B2R7G6 Histidine--tRNA ligase, Homo sapiens

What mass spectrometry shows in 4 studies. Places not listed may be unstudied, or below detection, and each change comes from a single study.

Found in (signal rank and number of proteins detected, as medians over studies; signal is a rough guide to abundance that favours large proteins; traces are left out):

  craniopharyngioma  rank 1500 of 5300 (1 study)
  AML cells  rank 2400 of 5700 (1 study)
  T24 cells  rank 2500 of 5700 (1 study)
  T2 cells  rank 3300 of 4700 (1 study)